Cytochrome c oxidase assembly protein COX11, mitochondrial (COX11), Homo sapiens [Q9Y6N1]

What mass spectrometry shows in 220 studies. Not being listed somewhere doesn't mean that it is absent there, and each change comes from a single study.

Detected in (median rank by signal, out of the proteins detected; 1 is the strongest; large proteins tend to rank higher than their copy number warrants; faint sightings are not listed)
- MKN45 cells | #1200 of 2400 (1 study)
- iPSC-derived macrophages | #2400 of 9100 (1 study)
- NUGC-4 cells | #1200 of 2300 (1 study)
- jejunal enterocytes | #2100 of 6200 (1 study)
- VM-Cub-1 cells | #1500 of 2400 (1 study)
- prostate tumor orthograft (Homo sapiens with Mus musculus) | #1700 of 3000 (1 study)
- PEO1 cells | #2400 of 6300 (1 study)
- 1411H cells | #1400 of 2100 (1 study)
- left ventricle | #2500 of 6200 (3 studies, 2100 to 4000)
- KYSE-270 cells | #2900 of 8300 (1 study)
- Kasumi-1 cells | #1800 of 3000 (1 study)
- OV231 cells | #3000 of 7200 (1 study)
- interventricular septum | #2600 of 5400 (1 study)
- LX-2 cells | #3000 of 7300 (2 studies, 3000 to 3100)
- A549 cells (Homo sapiens with Human adenovirus C serotype 5) | #2700 of 5600 (1 study)
- left ventricle myocardium | #1900 of 2700 (2 studies, 1800 to 1900)
- myocardium | #2800 of 6000 (1 study)
- A549 cells (Homo sapiens with Influenza B virus) | #2700 of 5300 (1 study)
- jejunal enteroids | #3000 of 6700 (1 study)
- IMR-90 cells | #3300 of 8100 (1 study)
- heart left ventricle | #3100 of 6800 (2 studies, 3000 to 3200)
- HepAD38 cells | #2500 of 4400 (1 study)
- placenta barrier model | #3300 of 7200 (1 study)
- heart | #2500 of 4200 (1 study)
- right atrial appendage | #2400 of 3900 (1 study)
- Merkel cell carcinoma xenograft tumor (Homo sapiens with Mus musculus) | #4000 of 11000 (1 study)
- jejunal mucosa | #3100 of 6400 (1 study)
- hepatocytes | #2700 of 4800 (4 studies, 2500 to 3000)
- NCI-H292 cells | #3100 of 6000 (1 study)
- HepG2 cells | #3600 of 7800 (11 studies, middle half 3100 to 4000)
- kidney cortex | #3200 of 6200 (1 study)
- Caco-2 cells | #3000 of 5200 (1 study)
- soleus muscle | #3200 of 5800 (1 study)
- HEK293T cells | #3600 of 7300 (15 studies, middle half 3400 to 4300)
- SW480 cells | #4000 of 8500 (3 studies, 2100 to 5700)
- HCT116 cells | #3900 of 8300 (5 studies, 2400 to 7400)
- MCF10A cells | #3800 of 7800 (2 studies, 2600 to 5000)
- liver sinusoidal endothelial cells | #3600 of 6800 (1 study)
- iPSC-derived endothelial cells | #3600 of 6700 (1 study)
- Ramos cells | #3600 of 6600 (1 study)
- Flp-In T-REx 293 cells | #4000 of 8300 (1 study)
- intestinal epithelial cell monolayers | #3300 of 5500 (1 study)
- MFM223 and MDA-MB-231 cells | #3700 of 6900 (1 study)
- SCaBER cells | #3300 of 5400 (1 study)
- PC-3 cells | #4100 of 8300 (2 studies, 4000 to 4100)
- A549 cells (Homo sapiens with Influenza A virus) | #4200 of 8600 (3 studies, 2800 to 4800)
- enteroids | #3600 of 6300 (1 study)
- Ewing sarcoma xenograft tumors (Homo sapiens with Mus musculus) | #3400 of 5600 (1 study)
- microglia | #3900 of 7200 (1 study)
- A549 cells | #4000 of 7700 (8 studies, middle half 3100 to 4900)
- 293T cells | #4000 of 7600 (1 study)
- AMO-1 cells | #3300 of 5300 (1 study)
- A673 cells | #3700 of 6300 (1 study)
- A549-ACE2 cells (Homo sapiens with Severe acute respiratory syndrome coronavirus 2) | #3500 of 5700 (1 study)
- proximal tubular epithelial cells | #3700 of 6400 (1 study)
- CD4+ T cells | #4100 of 7700 (1 study)
- 293T cells (Homo sapiens with Severe acute respiratory syndrome coronavirus 2) | #4100 of 7600 (1 study)
- A549-ACE2 cells (Homo sapiens with Severe acute respiratory syndrome-related coronavirus) | #3500 of 5700 (1 study)
- colorectal tumor | #4700 of 10000 (1 study)
- SaOS-2 cells | #3900 of 7000 (1 study)
- liver | #3300 of 4800 (2 studies, 3200 to 3400)
- Huh7 cells | #4100 of 7600 (7 studies, 2300 to 6200)
- MCF7 cells | #4200 of 7800 (9 studies, middle half 3100 to 4600)
- Huh7 cells (Homo sapiens with Severe acute respiratory syndrome coronavirus 2) | #4100 of 7600 (1 study)
- mobilized peripheral blood CD34+ cells | #4400 of 8300 (1 study)
- pancreatic cancer cells | #4100 of 7000 (2 studies, 3700 to 4400)
- Jurkat cells | #4200 of 7500 (4 studies, 4100 to 4600)
- HEK293 cells | #4100 of 7000 (19 studies, middle half 3300 to 4900)
- cultured cancer cells | #4500 of 8300 (1 study)
- A549-ACE2 cells | #3800 of 5700 (1 study)
- T47D cells | #3800 of 5900 (1 study)
- U-87 MG cells | #4500 of 7900 (2 studies, 4000 to 4900)
- LS174T cells | #3900 of 6000 (1 study)
- iPSC-derived cardiomyocytes | #4000 of 6200 (3 studies, 2700 to 5600)
- induced pluripotent stem cells | #4400 of 7500 (2 studies, 4100 to 4700)
- peripheral blood leukemia cells | #3900 of 5800 (1 study)
- LNCaP cells | #4100 of 6500 (4 studies, 3500 to 5400)
- NALM-6 cells | #4600 of 8100 (1 study)
- monocyte-derived macrophages | #3900 of 5800 (1 study)
- MIA PaCa-2 cells | #3900 of 5700 (4 studies, 3500 to 4300)
- GAMG cells | #4500 of 7400 (1 study)
- N/TERT-1 keratinocytes | #4400 of 6900 (1 study)
- LS180 cells | #5500 of 11000 (1 study)
- K562 cells | #4600 of 7300 (6 studies, 3200 to 4900)
- HMC3 cells | #4800 of 8200 (1 study)
- EBC-1 cells | #4500 of 7100 (1 study)
- PSN1 cells | #5100 of 8900 (1 study)
- hepatic stellate cells | #4300 of 6400 (1 study)
- A375 cells | #4600 of 7100 (4 studies, 3900 to 5400)
- Ewing sarcoma cells | #4600 of 7300 (1 study)
- MDA-MB-231 cells | #4900 of 8000 (6 studies, 3100 to 6100)
- SW1463 cells | #5100 of 8600 (1 study)
- MM.1S cells | #4800 of 7600 (2 studies, 4700 to 4800)
- HAP1 cells | #4900 of 7800 (2 studies, 4100 to 5600)
- leukemic stem/progenitor cells | #4900 of 7800 (1 study)
- VCaP cells | #4700 of 7100 (1 study)
- HEK293 Flp-In cells | #5200 of 8400 (1 study)
- embryonic stem cells | #5100 of 8100 (2 studies, 4100 to 6000)
- 1321N1 cells | #5900 of 11000 (1 study)
- prefrontal cortex | #5300 of 8500 (1 study)
- HT-29 cells | #5700 of 9400 (2 studies, 5400 to 5900)
- gastric cancer cell lines | #5100 of 7500 (1 study)
- LS1034 cells | #5200 of 7900 (1 study)
- DLD-1 cells | #5700 of 9300 (2 studies, 5600 to 5700)
- OVCAR-3 cells | #5500 of 8700 (2 studies, 4400 to 6600)
- JJN-3 cells | #5400 of 8400 (1 study)
- cardiac endothelial cells | #5400 of 8400 (1 study)
- glioma stem cells | #5500 of 8500 (2 studies, 4600 to 6400)
- HUVEC | #5500 of 8500 (3 studies, 2700 to 5700)
- BT-20 cells | #5400 of 8100 (1 study)
- HaCaT cells | #5800 of 9000 (2 studies, 5500 to 6100)
- LP-1 cells | #5500 of 8100 (1 study)
- SK-MEL-28 cells | #6400 of 11000 (1 study)
- HT-1080 cells | #5600 of 8200 (1 study)
- U2OS cells | #5900 of 9000 (2 studies, 5400 to 6400)
- Panc-1 cells | #5700 of 8400 (3 studies, 3600 to 5800)
- liver endothelial cells | #5800 of 8400 (1 study)
- lung endothelial cells | #5900 of 8500 (1 study)
- aortic endothelial cells | #6000 of 8600 (1 study)
- embryoid bodies | #6400 of 9500 (1 study)
- NCI-H660 cells | #6500 of 9500 (1 study)
- MDA-MB-468 cells | #7400 of 11000 (1 study)

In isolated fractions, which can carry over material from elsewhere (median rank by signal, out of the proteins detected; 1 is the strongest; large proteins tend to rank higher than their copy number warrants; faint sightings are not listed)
- HCT116 cells, mitochondria | #540 of 2700 (1 study)
- HEK293T cells, mitochondria | #690 of 2800 (2 studies, 630 to 760)
- HEK293 cells, mitochondria | #880 of 4200 (3 studies, 180 to 1200)

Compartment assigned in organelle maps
- mitochondrion | NCI-H1568 cells, NCI-H1975 cells, NCI-H2009 cells, NCI-H727 cells, Flp-In 293 cells, HEK293 cells, iNeurons, A549 cells
- mitochondrial membrane | HCC827 cells, MCF7 cells, NCI-H322 cells, U251 cells

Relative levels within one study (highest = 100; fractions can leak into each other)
- endometrium cancer cell lines 100, bone cancer cell lines 81, liver cancer cell lines 72, autonomic ganglia cancer cell lines 72, down to haematopoietic and lymphoid cancer cell lines 42
- MCF7 cells 100, LCC2 cells 67, HCC1954 cells 50, BT-549 cells 43, down to HCC1187 cells 34
- MCF7 cells 100, T47D cells 70, CAL-51 cells 69, MDA-MB-157 cells 66, down to SUM149PT cells 45
- MDA-MB-231 cells 100, MDA-MB-453 cells 92, MDA-MB-468 cells 72, HCC1937 cells 64, down to SUM185PE cells 47
- SK-MEL-3 cells 100, SK-MEL-1 cells 68, G-361 cells 61, SH-4 cells 36, down to RPMI-7951 cells 27
- KYSE-270 cells 100, SU.86.86 cells 7, TT cells 7
- HEK293T cells 100, Jurkat cells 74, SK-N-AS cells 49, CAL-33 cells 21
- fractions of MDA-MB-231 cells: motile vesicles 100, blebbisomes 76, large extracellular vesicles 38

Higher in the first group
- human clear cell renal cell carcinoma (ccRCC) cell line cells | STBD1 siRNA knockdown vs control siRNA | 1.5x (n=3)
- primary human intrahepatic cholangiocytes grown in culture | 3 µM Compound X (18 h) vs DMSO vehicle | 1.7x (n=3)
- CT5-3hTERT cancer-associated fibroblast spheroids | everolimus vs DMSO | 2.6x (n=3)
- patient-derived GNS166 glioma stem cells cultured as adherent neural stem cell cultures | 5 µM FRB44 vs untreated | 1.6x (n=4)
- human HEK293 cells | alternative oxidase expression vs none, in COX6B1 knockout cells | 2.1x (n=3, technical repeats)
- human HEK293 cells | MFN2-FLAG re-expression vs MFN2 knockout | 1.9x (n=5)
- CD34-positive hematopoietic stem cells from mobilized peripheral blood of healthy donors, expanded in vitro | 14 days on 2D polystyrene vs day 0 | 1.8x (n=4)
- CD34-positive hematopoietic stem cells from mobilized peripheral blood of healthy donors, expanded in vitro | 14 days on 3D PDMS scaffolds vs day 0 | 1.9x (n=4)
- human iPSC-derived cardiomyocytes | day 60 vs day 5 of maturation, cTnC D65A mutant | 1.9x (n=3)
- human Ff-I01 iPSCs differentiated into hepatocyte-like cells in 2D culture | day 7 of differentiation vs day 0 iPSCs | 1.5x (n=3)
- human Ff-I01 iPSCs differentiated into hepatocyte-like cells in 2D culture | day 9 of differentiation vs day 0 iPSCs | 1.6x (n=3)
- human Ff-I01 iPSCs differentiated into hepatocyte-like cells in 2D culture | day 11 of differentiation vs day 0 iPSCs | 1.5x (n=3)
- human Ff-I01 iPSCs differentiated into hepatocyte-like cells in 2D culture | day 13 of differentiation vs day 0 iPSCs | 1.7x (n=3); this study has 2 more such comparisons
- human LM3 hepatocellular carcinoma cells | MALAT1 knockdown vs negative control | 2.2x (n=3)
- human PaTu-8988T pancreatic cancer cells | 5 uM brequinar (24 h) vs DMSO | 1.4x (n=3)
- in vitro differentiated human SGBS adipocytes | rosiglitazone vs DMSO (8 days) | 1.6x (n=3)
- pooled type II muscle fibers from skeletal muscle of women | 8 weeks of resistance training vs before training, type II fibers | 1.7x (n=12)
- human SUM159 breast cancer cells | MZ1-resistant vs parental | 1.6x (n=4)
- human U937 promonocytic cells | DON vs untreated | 1.5x (n=3)
- human U937 promonocytic cells | DON plus prostratin vs untreated | 1.4x (n=3)
- human UM-Chor1 chordoma cells expressing Cas9 | TBXT-inhibiting DARPin D4 vs control DARPin E3_5, both with IGFBP3 knockout | 1.5x (n=3)

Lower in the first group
- human A375 melanoma cells | A922500 (DGAT1 inhibitor, 72 h) vs untreated | 1.7x (n=3)
- human A549 cells | PR8 wild-type influenza A virus infection vs mock | quantified only in mock (n=6)
- embryoid bodies differentiated from human HS980 embryonic stem cells vs human HS980 embryonic stem cells | embryoid body differentiation vs undifferentiated stem cells | 1.3x (n=3)
- human HEK293 cells | MFN2 knockout vs wild type | 2.3x (n=5)
- human HEK293T cells | chronic heat stress 39 °C for 4 days vs 37 °C, Hsp90α knockout | 2x (n=3)
- human HEK293T cells | chronic heat stress 39 °C for 4 days vs 37 °C, Hsp90β knockout | 1.9x (n=3)
- proliferative early-passage human IMR90 lung fibroblasts | serum starvation (0.01% FBS, 1 day) vs complete medium | 1.8x (n=3)
- human MDA-MB-231 triple-negative breast cancer cells | TR-57 (150 nM, 48 h) vs DMSO vehicle | 2.5x (n=11)
- in vitro differentiated human SGBS adipocytes | 10 µM TBBPA vs DMSO (8 days) | 1.7x (n=4)

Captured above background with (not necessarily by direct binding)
- streptavidin pull-downs of mitochondrial fractions from human cultured cells expressing TurboID (BF) fusions | NDUFA9 pull-down vs mitochondrial-targeted control, empty vector, DMSO | 4.8x (n=3)
- streptavidin pull-downs of mitochondrial fractions from human cultured cells expressing TurboID (BF) fusions | ATP5A pull-down vs mitochondrial-targeted control, empty vector, DMSO | 4.1x (n=3)
- GFP-Trap pull-downs from human HEK293 cells overexpressing EGFP-tagged constructs | EGFP-MAST1 truncation mast27 pull-down vs EGFP alone | quantified only in MAST1 trunc 27 (n=3)
- GFP-Trap pull-downs from human HEK293 cells overexpressing EGFP-tagged constructs | EGFP-MAST1 truncation mast116 pull-down vs EGFP alone | quantified only in MAST1 trunc 116 (n=3)
- GFP-Trap pull-downs from human HEK293 cells overexpressing EGFP-tagged constructs | EGFP-MAST1 truncation mast168 pull-down vs EGFP alone | quantified only in MAST1 trunc 168 (n=3)
- immunoprecipitates from mitochondria-enriched fractions of human HEK293T cells | COX11 pull-down vs wild-type control | quantified only in COX11 IP (n=2)
- Af1521 macrodomain pull-downs from human HEK293T cells expressing YFP-PARP14 vs empty control-bead pull-downs from human HEK293T cells expressing YFP-PARP14 | Af1521 beads vs empty beads, with wild-type PARP14 expressed | quantified only in WT Af1521 (n=5, technical repeats)
- anti-Flag pull-downs from human HEK293T cells | Flag-p62 pull-down vs empty vector pull-down | quantified only in Flag-p62 (n=3)
- anti-FLAG pull-downs from mitochondria of human HEK293T cells | TOMM22-FLAG pull-down vs empty vector pull-down, both after tBu-PhoX crosslinking | 4.9x (n=5)

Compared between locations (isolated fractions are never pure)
- Homo sapiens CD4+ T cells | membrane/organelle fraction vs cytosol, resting cells | 4.2x higher (n=3)
- Homo sapiens | hepatic stellate cells vs hepatocytes | 3.2x lower (n=3)
- Homo sapiens | HUVECs vs iPSCs | 2.2x higher (n=3)
- Homo sapiens | liver sinusoidal endothelial cells vs hepatocytes | 1.9x lower (n=3)
- extracellular vesicles from human MDA-MB-231 breast cancer cells | MoVes vs small EVs | quantified only in MoVes (n=3)

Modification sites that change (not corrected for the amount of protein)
- S24 phosphorylation (Q9Y6N1): human HepG2 cells | 10% serum (10 min) vs untreated | 26x lower (n=4)